Positive-mode reversed-phase LC-MS metabolites in hippocampus of sedentary adult female F344 rats

Hippocampus was taken from six-month-old female Fischer 344 rats that served as sedentary controls in an eight-week endurance treadmill training study. The controls were placed on a stationary treadmill for 15 minutes a day, five days a week, so that handling matched the trained animals. The tissue was ground to powder and profiled by untargeted reversed-phase liquid chromatography-mass spectrometry in positive ion mode, which favours lipids and other molecules that readily carry a positive charge.

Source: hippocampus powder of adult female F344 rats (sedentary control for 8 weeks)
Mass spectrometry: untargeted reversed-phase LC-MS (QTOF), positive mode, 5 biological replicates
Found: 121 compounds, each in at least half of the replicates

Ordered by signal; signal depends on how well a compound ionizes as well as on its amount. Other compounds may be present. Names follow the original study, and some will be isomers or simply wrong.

| rank | compound |
| --- | --- |
| 1 | LPC 16:0 |
| 2 | LPC 20:4 |
| 3 | LPC 18:1 |
| 4 | PC 34:1 |
| 5 | CAR 18:1 |
| 6 | PC 32:0 |
| 7 | PC 38:6 |
| 8 | CAR 16:0 |
| 9 | LPC 20:3 |
| 10 | DG 34:1 |
| 11 | CAR 16:1 |
| 12 | PC 40:6 |
| 13 | CAR 14:0 |
| 14 | SM 36:2;O2 |
| 15 | Deoxyguanosine |
| 16 | CAR 18:0 |
| 17 | SM 36:1;O2 |
| 18 | PC 32:1 |
| 19 | PC 30:0 |
| 20 | DG 18:1_18:1 |
| 21 | Hypoxanthine |
| 22 | PC 36:2 |
| 23 | Nicotinamide |
| 24 | Glycerophosphocholine |
| 25 | Guanine |
| 26 | MG 16:0 |
| 27 | PC 34:2 |
| 28 | LPC 18:2 |
| 29 | PC 36:3 |
| 30 | SM 42:2;O2 |
| 31 | CAR 2:0 |
| 32 | CAR 12:0 |
| 33 | MG 18:1 |
| 34 | LPC 16:1 |
| 35 | CAR 14:1 |
| 36 | SM 34:2;O2 |
| 37 | Inosine |
| 38 | PC 40:8 |
| 39 | CAR 18:2 |
| 40 | PC 34:4 |
| 41 | Cholesterol |
| 42 | CAR 4:0 |
| 43 | PC 28:0 |
| 44 | PC 34:3 |
| 45 | Pantothenic acid |
| 46 | LPC 17:0 |
| 47 | SM 38:1;O2 |
| 48 | DG 36:3 |
| 49 | Choline |
| 50 | Uracil |
| 51 | CAR 16:3 |
| 52 | SM 32:1;O2 |
| 53 | Pyroglutamic acid |
| 54 | PC 32:2 |
| 55 | PC 36:4 |
| 56 | N-Acetylaspartic acid |
| 57 | GMP |
| 58 | 5'-Methylthioadenosine |
| 59 | CAR 5:0 |
| 60 | PC 35:2 |
| 61 | CAR 3:0 |
| 62 | Sphingosine 1-phosphate |
| 63 | LPC 20:0 |
| 64 | LPE 18:0 |
| 65 | CAR 5:0;OH |
| 66 | DG 34:2 |
| 67 | LPC 14:0 |
| 68 | DG 32:0 |
| 69 | Valine |
| 70 | SM 40:1;O2 |
| 71 | Leucine or Isoleucine |
| 72 | Phenylalanine |
| 73 | SM 32:2;O2 |
| 74 | Sphingosine |
| 75 | PC 33:2 |
| 76 | SM 42:1;O2 |
| 77 | Tryptophan |
| 78 | CAR 10:0 |
| 79 | Leucine |
| 80 | CAR 12:1 |
| 81 | LPC 15:0 |
| 82 | CAR 6:0 |
| 83 | DG 32:1 |
| 84 | CAR 14:2 |
| 85 | Glutamine |
| 86 | Isoleucine |
| 87 | alpha-Tocopherol |
| 88 | CAR 20:0 |
| 89 | CAR 8:0 |
| 90 | Leu-Pro |
| 91 | Ile-Pro |
| 92 | CAR 16:2 |
| 93 | Proline |
| 94 | MG 14:0 |
| 95 | CAR 4:0;OH |
| 96 | Methionine |
| 97 | FA 18:1 |
| 98 | Sphinganine |
| 99 | gamma-Glutamylleucine |
| 100 | Cytidine |
| 101 | N-Acetylneuraminic acid |
| 102 | CAR 10:1 |
| 103 | Glucose |
| 104 | Glycocholic acid |
| 105 | LPE 18:2 |
| 106 | Urocanic acid |
| 107 | Ile-Val |
| 108 | FA 18:2 |
| 109 | Aminobutyric acid |
| 110 | Dimethylglycine |
| 111 | CAR 5:1 |
| 112 | gamma-Glutamylisoleucine |
| 113 | CAR 11:0 |
| 114 | CAR 10:0;OH |
| 115 | CAR 8:0;OH |
| 116 | Glu-Phe |
| 117 | Spermidine |
| 118 | Kynurenine |
| 119 | FA 12:0;NH2 |
| 120 | CAR 8:1 |
| 121 | CAR 9:0 |

Choline-containing lipids (lysophosphatidylcholines such as LPC 16:0 and LPC 20:4, and phosphatidylcholines such as PC 34:1 and PC 38:6) dominate the top of the list, along with long-chain acylcarnitines like CAR 18:1 and CAR 16:0. These classes ionise very efficiently in positive mode, so their ranks reflect detectability as much as amount. Purine metabolites (deoxyguanosine, hypoxanthine, guanine, inosine) and the neuronal metabolite N-acetylaspartic acid are also detected.